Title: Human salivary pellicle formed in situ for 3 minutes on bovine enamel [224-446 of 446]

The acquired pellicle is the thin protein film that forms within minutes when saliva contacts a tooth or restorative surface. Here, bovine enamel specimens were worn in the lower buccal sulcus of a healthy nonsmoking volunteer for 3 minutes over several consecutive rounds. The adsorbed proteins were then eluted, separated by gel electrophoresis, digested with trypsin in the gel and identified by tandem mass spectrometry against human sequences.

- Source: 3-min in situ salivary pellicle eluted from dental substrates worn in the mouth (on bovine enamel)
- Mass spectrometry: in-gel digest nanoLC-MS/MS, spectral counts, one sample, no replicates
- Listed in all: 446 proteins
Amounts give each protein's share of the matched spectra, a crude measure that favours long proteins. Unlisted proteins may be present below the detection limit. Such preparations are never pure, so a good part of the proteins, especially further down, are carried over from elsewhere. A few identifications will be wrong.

gene	protein id	name	amount (%)	usual location
NAMPT	P43490	Nicotinamide phosphoribosyltransferase	0.091	nucleus and cytoplasm
SH3BGRL3	Q9H299	SH3 domain-binding glutamic acid-rich-like protein 3	0.091	cytoplasm and cytosol
CASP14	P31944	Caspase-14	0.091	cytoplasm and nucleus
PPP1CB	P62140	Serine/threonine-protein phosphatase PP1-beta catalytic subunit	0.091	cytoplasm and nucleus
EEF1G	P26641	Elongation factor 1-gamma	0.091	
S100A14	Q9HCY8	Protein S100-A14	0.091	cytoplasm
PNP	P00491	Purine nucleoside phosphorylase	0.091	cytoplasm
EIF4H	Q15056	Eukaryotic translation initiation factor 4H	0.091	cytoplasm and perinuclear region
RNASE4	P34096	Ribonuclease 4	0.091	secreted
DBI	P07108	Acyl-CoA-binding protein	0.091	endoplasmic reticulum and Golgi
AHSG	P02765	Alpha-2-HS-glycoprotein	0.091	secreted
UBE2L3	P68036	Ubiquitin-conjugating enzyme E2 L3	0.091	nucleus and cytoplasm
CAPZA1	P52907	F-actin-capping protein subunit alpha-1	0.091	cytoplasm and cytoskeleton
TRIP10	Q15642	Cdc42-interacting protein 4	0.091	cytoplasm and cytoskeleton
SERPINB6	P35237	Serpin B6	0.091	cytoplasm
MANF	P55145	Mesencephalic astrocyte-derived neurotrophic factor	0.079	secreted and endoplasmic reticulum
S100A6	P06703	Protein S100-A6	0.079	nucleus and cytoplasm
SPRR2A	P35326	Small proline-rich protein 2A	0.079	secreted and extracellular space
ARHGDIA	P52565	Rho GDP-dissociation inhibitor 1	0.079	cytoplasm
H2AC4/H2AC6/H2AC7/…	P04908	Histone H2A type 1-B/E	0.079	nucleus and chromosome
GGCT	O75223	Gamma-glutamylcyclotransferase	0.079	
RAB2A	P61019	Ras-related protein Rab-2A	0.079	endoplasmic reticulum and melanosome
PDCD6	O75340	Programmed cell death protein 6	0.079	endoplasmic reticulum and cytoplasmic vesicle
ARF1/ARF3	P84077	ADP-ribosylation factor 1	0.079	Golgi and synapse
AZU1	P20160	Azurocidin	0.079	cytoplasmic granule membrane
CHMP5	Q9NZZ3	Charged multivesicular body protein 5	0.079	cytoplasm and cytosol
MTPN	P58546	Myotrophin	0.079	cytoplasm and nucleus
HBB	P68871	Hemoglobin subunit beta	0.079	
CEACAM5	P06731	Cell adhesion molecule CEACAM5	0.079	cell membrane and apical cell membrane
GRB2	P62993	Growth factor receptor-bound protein 2	0.079	nucleus and cytoplasm
NUCB2	P80303	Nucleobindin-2	0.079	Golgi and membrane
KLK13	Q9UKR3	Kallikrein-13	0.079	secreted
CNN3	Q15417	Calponin-3	0.079	
CAPG	P40121	Macrophage-capping protein	0.079	nucleus and cytoplasm
SERPINA3	P01011	Alpha-1-antichymotrypsin	0.079	secreted
CBR3	O75828	Carbonyl reductase [NADPH] 3	0.079	cytoplasm
LGALS3BP	Q08380	Galectin-3-binding protein	0.079	secreted and extracellular space
PDAP1	Q13442	28 kDa heat- and acid-stable phosphoprotein	0.079	
G6PD	P11413	Glucose-6-phosphate 1-dehydrogenase	0.079	cytoplasm and cytosol
HNRNPA1	P09651	Heterogeneous nuclear ribonucleoprotein A1	0.079	nucleus and cytoplasm
PKP1	Q13835	Plakophilin-1	0.079	cell junction and desmosome
PARK7	Q99497	Parkinson disease protein 7	0.079	cell membrane and cytoplasm
BTF3	P20290	Transcription factor BTF3	0.068	cytoplasm and nucleus
CHMP2A	O43633	Charged multivesicular body protein 2a	0.068	late endosome membrane and nucleus
IGKV3-20	P01619	Immunoglobulin kappa variable 3-20	0.068	secreted and cell membrane
LY6D	Q14210	Lymphocyte antigen 6D	0.068	cell membrane
TBCA	O75347	Tubulin-specific chaperone A	0.068	cytoplasm and cytoskeleton
PRR27	Q6MZM9	Proline-rich protein 27	0.068	secreted
CRIP1	P50238	Cysteine-rich protein 1	0.068	
CYCS	P99999	Cytochrome c	0.068	mitochondrion
ST13	P50502	Hsc70-interacting protein	0.068	cytoplasm
SERPINB12	Q96P63	Serpin B12	0.068	cytoplasm
NT5C2	P49902	Cytosolic purine 5'-nucleotidase	0.068	cytoplasm and cytosol
CPA4	Q9UI42	Carboxypeptidase A4	0.068	secreted
CXCL5	P42830	C-X-C motif chemokine 5	0.068	secreted
DBNL	Q9UJU6	Drebrin-like protein	0.068	cytoplasm and cytoskeleton
EFHD2	Q96C19	EF-hand domain-containing protein D2	0.068	membrane raft
CTSG	P08311	Cathepsin G	0.068	cell membrane and cytoplasmic granule
HTRA1	Q92743	Serine protease HTRA1	0.068	cell membrane and secreted
JCHAIN	P01591	Immunoglobulin J chain	0.068	secreted
PGAM1	P18669	Phosphoglycerate mutase 1	0.068	
RAN	P62826	GTP-binding nuclear protein Ran	0.068	nucleus and cytoplasm
TALDO1	P37837	Transaldolase	0.068	nucleus and cytoplasm
MAPK1	P28482	Mitogen-activated protein kinase 1	0.068	cytoplasm and cytoskeleton
RNH1	P13489	Ribonuclease inhibitor	0.068	cytoplasm and nucleus
SBDS	Q9Y3A5	Ribosome maturation protein SBDS	0.068	cytoplasm and nucleus
YWHAQ	P27348	14-3-3 protein theta	0.068	cytoplasm
S100P	P25815	Protein S100-P	0.057	nucleus and cytoplasm
SRSF2	Q01130	Serine/arginine-rich splicing factor 2	0.057	nucleus and nucleoplasm
TXNDC17	Q9BRA2	Thioredoxin domain-containing protein 17	0.057	cytoplasm
UBE2N	P61088	Ubiquitin-conjugating enzyme E2 N	0.057	nucleus and cytoplasm
UBA1	P22314	Ubiquitin-like modifier-activating enzyme 1	0.057	cytoplasm and mitochondrion
TTR	P02766	Transthyretin	0.057	secreted and cytoplasm
SETSIP/SET	P0DME0	Protein SETSIP	0.057	cytoplasm and nucleus
RPS21	P63220	Small ribosomal subunit protein eS21	0.057	cytoplasm and cytosol
KLK7	P49862	Kallikrein-7	0.057	secreted
RAB5B	P61020	Ras-related protein Rab-5B	0.057	cell membrane and early endosome membrane
ARHGAP1	Q07960	Rho GTPase-activating protein 1	0.057	cytoplasm
PSME1	Q06323	Proteasome activator complex subunit 1	0.057	
PLA2G2A	P14555	Phospholipase A2, membrane associated	0.057	secreted and cell membrane
RNASE3	P12724	Eosinophil cationic protein	0.057	secreted
ARF5	P84085	ADP-ribosylation factor 5	0.057	Golgi and cytoplasm
TUBA4A	P68366	Tubulin alpha-4A chain	0.057	cytoplasm and cytoskeleton
EIF1AX/EIF1AY	P47813	Eukaryotic translation initiation factor 1A, X-chromosomal	0.057	cytoplasm
KRT80	Q6KB66	Keratin, type II cytoskeletal 80	0.057	
PYGL	P06737	Glycogen phosphorylase, liver form	0.057	cytoplasm and cytosol
RAC1	P63000	Ras-related C3 botulinum toxin substrate 1	0.057	cell membrane and melanosome
ELANE	P08246	Neutrophil elastase	0.057	cytoplasmic vesicle and phagosome
GLTP	Q9NZD2	Glycolipid transfer protein	0.057	cytoplasm
SULT2B1	O00204	Sulfotransferase 2B1	0.057	cytoplasm and cytosol
UBE2Z	Q9H832	Ubiquitin-conjugating enzyme E2 Z	0.057	cytoplasm and nucleus
BLVRA	P53004	Biliverdin reductase A	0.057	cytoplasm and cytosol
KRT3	P12035	Keratin, type II cytoskeletal 3	0.057	
TUBB	P07437	Tubulin beta chain	0.057	cytoplasm and cytoskeleton
MSN	P26038	Moesin	0.057	cell membrane and cytoplasm
THBS1	P07996	Thrombospondin-1	0.057	secreted and cell surface
BLVRB	P30043	Flavin reductase (NADPH)	0.057	cytoplasm
DSC3	Q14574	Desmocollin-3	0.057	cell membrane and cell junction
CHMP4A	Q9BY43	Charged multivesicular body protein 4a	0.057	cytoplasmic vesicle membrane and late endosome membrane
CAPNS2	Q96L46	Calpain small subunit 2	0.057	cytoplasm and cell membrane
KRT19	P08727	Keratin, type I cytoskeletal 19	0.045	
YKT6	O15498	Synaptobrevin homolog YKT6	0.045	cytoplasm and cytosol
WDR1	O75083	WD repeat-containing protein 1	0.045	cytoplasm and cytoskeleton
TMPRSS11B	Q86T26	Transmembrane protease serine 11B	0.045	cell membrane
TIMP1	P01033	Metalloproteinase inhibitor 1	0.045	secreted
SUMO4	Q6EEV6	Small ubiquitin-related modifier 4	0.045	
PTMA	P06454	Prothymosin alpha	0.045	nucleus
PDLIM1	O00151	PDZ and LIM domain protein 1	0.045	cytoplasm and cytoskeleton
KLK1	P06870	Kallikrein-1	0.045	
ENSA	O43768	Alpha-endosulfine	0.045	cytoplasm
EEF1B2	P24534	Elongation factor 1-beta	0.045	
EIF6	P56537	Eukaryotic translation initiation factor 6	0.045	cytoplasm and nucleus
TUBB3	Q13509	Tubulin beta-3 chain	0.045	cytoplasm and cytoskeleton
HBA1	P69905	Hemoglobin subunit alpha	0.045	
DSTN	P60981	Destrin	0.045	
ANP32B	Q92688	Acidic leucine-rich nuclear phosphoprotein 32 family member B	0.045	nucleus and cytoplasm
ARPC4	P59998	Actin-related protein 2/3 complex subunit 4	0.045	cytoplasm and cytoskeleton
BLMH	Q13867	Bleomycin hydrolase	0.045	cytoplasm and cytoplasmic granule
CD59	P13987	CD59 glycoprotein	0.045	cell membrane and secreted
CDSN	Q15517	Corneodesmosin	0.045	secreted
DNAH3	Q8TD57	Dynein axonemal heavy chain 3	0.045	cytoplasm and cytoskeleton
TPM3	P06753	Tropomyosin alpha-3 chain	0.045	cytoplasm and cytoskeleton
HNRNPD	Q14103	Heterogeneous nuclear ribonucleoprotein D0	0.045	nucleus and cytoplasm
HP	P00738	Haptoglobin	0.045	secreted
CACYBP	Q9HB71	Calcyclin-binding protein	0.045	nucleus and cytoplasm
ASAH1	Q13510	Acid ceramidase	0.045	lysosome and secreted
PYCARD	Q9ULZ3	Apoptosis-associated speck-like protein containing a CARD	0.045	cytoplasm and inflammasome
CAB39L	Q9H9S4	Calcium-binding protein 39-like	0.045	
CD14	P08571	Monocyte differentiation antigen CD14	0.045	cell membrane and secreted
UBE2R2	Q712K3	Ubiquitin-conjugating enzyme E2 R2	0.045	
U2AF2	P26368	Splicing factor U2AF 65 kDa subunit	0.045	nucleus
TPD52L2	O43399	Tumor protein D54	0.045	
PTGES3	Q15185	Prostaglandin E synthase 3	0.045	cytoplasm
RNASET2	O00584	Ribonuclease T2	0.045	secreted and lysosome
MCTS1	Q9ULC4	Malignant T-cell-amplified sequence 1	0.045	cytoplasm
PPA1	Q15181	Inorganic pyrophosphatase	0.045	cytoplasm
CLU	P10909	Clusterin	0.045	secreted and cytoplasm
CNPY2	Q9Y2B0	Protein canopy homolog 2	0.045	endoplasmic reticulum
HPX	P02790	Hemopexin	0.045	secreted
GBA	GLCM_HUMAN	Glucosylceramidase	0.045	
ACTN1	P12814	Alpha-actinin-1	0.045	cytoplasm and cytoskeleton
YWHAG	P61981	14-3-3 protein gamma	0.045	cytoplasm and cytosol
NAPA	P54920	Alpha-soluble NSF attachment protein	0.045	cell membrane
ERP29	P30040	Endoplasmic reticulum resident protein 29	0.045	endoplasmic reticulum and melanosome
HNRNPA2B1	P22626	Heterogeneous nuclear ribonucleoproteins A2/B1	0.045	nucleus and nucleoplasm
CAND1	Q86VP6	Cullin-associated NEDD8-dissociated protein 1	0.045	cytoplasm and nucleus
EIF3J	O75822	Eukaryotic translation initiation factor 3 subunit J	0.045	cytoplasm
DENR	O43583	Density-regulated protein	0.045	cytoplasm
MDH2	P40926	Malate dehydrogenase, mitochondrial	0.045	mitochondrion
OTUB1	Q96FW1	Ubiquitin thioesterase OTUB1	0.045	cytoplasm
PDCD6IP	Q8WUM4	Programmed cell death 6-interacting protein	0.045	cytoplasm and cytosol
FKBP1A	P62942	Peptidyl-prolyl cis-trans isomerase FKBP1A	0.034	cytoplasm and cytosol
FGG	P02679	Fibrinogen gamma chain	0.034	secreted
DYNLL1	P63167	Dynein light chain 1, cytoplasmic	0.034	cytoplasm and cytoskeleton
DNAJB1	P25685	DnaJ homolog subfamily B member 1	0.034	cytoplasm and nucleus
CTNNA1	P35221	Catenin alpha-1	0.034	cytoplasm and cytoskeleton
CRK	P46108	Adapter molecule crk	0.034	cytoplasm and cell membrane
CORO1A	P31146	Coronin-1A	0.034	cytoplasm and cytoskeleton
HNRNPH1	P31943	Heterogeneous nuclear ribonucleoprotein H	0.034	nucleus and nucleoplasm
KRT6C	P48668	Keratin, type II cytoskeletal 6C	0.034	
CHMP1A	Q9HD42	Charged multivesicular body protein 1a	0.034	cytoplasm and endosome membrane
RBM3	P98179	RNA-binding protein 3	0.034	nucleus and cytoplasm
CAMP	P49913	Cathelicidin antimicrobial peptide	0.034	secreted and vesicle
VSIG10L	Q86VR7	V-set and immunoglobulin domain-containing protein 10-like	0.034	membrane
TWF1	Q12792	Twinfilin-1	0.034	cytoplasm and cytoskeleton
TTC9	Q92623	Tetratricopeptide repeat protein 9A	0.034	
TNFSF13B	Q9Y275	Tumor necrosis factor ligand superfamily member 13B	0.034	cell membrane and secreted
TMPRSS11E	Q9UL52	Transmembrane protease serine 11E	0.034	cell membrane and secreted
SARS1	P49591	Serine--tRNA ligase, cytoplasmic	0.034	cytoplasm and nucleus
SYNE1	Q8NF91	Nesprin-1	0.034	nucleus and cytoplasm
CTTN	Q14247	Src substrate cortactin	0.034	cytoplasm and cytoskeleton
AHCY	P23526	Adenosylhomocysteinase	0.034	cytoplasm and melanosome
PTGR1	Q14914	Prostaglandin reductase 1	0.034	cytoplasm
IGHV3-9/IGHV3-43D	P01782	Immunoglobulin heavy variable 3-9	0.034	secreted and cell membrane
ACP1	P24666	Low molecular weight phosphotyrosine protein phosphatase	0.034	cytoplasm
PIN4	Q9Y237	Peptidyl-prolyl cis-trans isomerase NIMA-interacting 4	0.034	nucleus and nucleolus
LAD1	O00515	Ladinin-1	0.034	secreted and extracellular space
IMUP	Q9GZP8	Immortalization up-regulated protein	0.034	nucleus
IGHV3-23/IGHV3-30/IGHV3-35	P01764	Immunoglobulin heavy variable 3-23	0.034	secreted and cell membrane
CCL28	Q9NRJ3	C-C motif chemokine 28	0.034	secreted
GBP2	P32456	Guanylate-binding protein 2	0.034	cytoplasmic vesicle membrane and Golgi
H3-4/H3C1/H3C15/…	Q16695	Histone H3.1t	0.034	nucleus and chromosome
LGALS3	P17931	Galectin-3	0.034	cytoplasm and nucleus
RAB1A/RAB1B/RAB1C	P62820	Ras-related protein Rab-1A	0.034	Golgi and endoplasmic reticulum
CHMP3	Q9Y3E7	Charged multivesicular body protein 3	0.034	cytoplasm and cytosol
H1-3	P16402	Histone H1.3	0.034	nucleus and chromosome
CBX1	P83916	Chromobox protein homolog 1	0.034	nucleus
PSAP	P07602	Prosaposin	0.034	lysosome and secreted
MDH1	P40925	Malate dehydrogenase, cytoplasmic	0.034	cytoplasm and cytosol
KLK6	Q92876	Kallikrein-6	0.034	secreted and nucleus
PRKAR2A	P13861	cAMP-dependent protein kinase type II-alpha regulatory subunit	0.034	cytoplasm and cell membrane
EIF4A1	P60842	Eukaryotic initiation factor 4A-I	0.034	cytoplasm and perinuclear region
SYNCRIP	O60506	Heterogeneous nuclear ribonucleoprotein Q	0.034	cytoplasm and microsome
FAM49B	FA49B_HUMAN	Protein FAM49B	0.034	
CYFIP1	Q7L576	Cytoplasmic FMR1-interacting protein 1	0.034	cytoplasm and perinuclear region
CPPED1	Q9BRF8	Serine/threonine-protein phosphatase CPPED1	0.034	cytoplasm
C4A/C4B	P0C0L4	Complement C4-A	0.034	secreted and synapse
COL1A2	P08123	Collagen alpha-2(I) chain	0.034	secreted and extracellular space
CLIC3	O95833	Chloride intracellular channel protein 3	0.034	nucleus and membrane
ATOX1	O00244	Copper transport protein ATOX1	0.034	
AKR1A1	P14550	Aldo-keto reductase family 1 member A1	0.034	cytoplasm and cytosol
PPP2R1A	P30153	Serine/threonine-protein phosphatase 2A 65 kDa regulatory subunit A alpha isoform	0.034	cytoplasm and nucleus
CALM1/CALM2/CALM3	P0DP23	Calmodulin-1	0.034	cytoplasm and cytoskeleton
OLA1	Q9NTK5	Obg-like ATPase 1	0.034	cytoplasm and nucleus
SH3BGRL	O75368	Adapter SH3BGRL	0.034	cytoplasm and cytosol
CTSH	P09668	Pro-cathepsin H	0.034	lysosome
STK24	Q9Y6E0	Serine/threonine-protein kinase 24	0.034	cytoplasm and nucleus
CAPZB	P47756	F-actin-capping protein subunit beta	0.034	cytoplasm and cytoskeleton
CALML5	Q9NZT1	Calmodulin-like protein 5	0.034	
ARPC2	O15144	Actin-related protein 2/3 complex subunit 2	0.034	cytoplasm and cytoskeleton
APOD	P05090	Apolipoprotein D	0.034	secreted
ANG	P03950	Angiogenin	0.034	secreted and nucleus
ANP32E	Q9BTT0	Acidic leucine-rich nuclear phosphoprotein 32 family member E	0.034	cytoplasm and nucleus
ARF4	P18085	ADP-ribosylation factor 4	0.034	Golgi and membrane
KRT6B	P04259	Keratin, type II cytoskeletal 6B	0.034	
ZNF185	O15231	Zinc finger protein 185	0.034	cytoplasm and cytoskeleton
YBX1	P67809	Y-box-binding protein 1	0.034	cytoplasm and nucleus
GC	P02774	Vitamin D-binding protein	0.034	secreted
VAT1	Q99536	Synaptic vesicle membrane protein VAT-1 homolog	0.034	cytoplasm and mitochondrion
TIMP2	P16035	Metalloproteinase inhibitor 2	0.034	secreted
TGM1	P22735	Protein-glutamine gamma-glutamyltransferase K	0.034	membrane
TARS1	P26639	Threonine--tRNA ligase 1, cytoplasmic	0.034	cytoplasm
SARNP	P82979	SAP domain-containing ribonucleoprotein	0.034	nucleus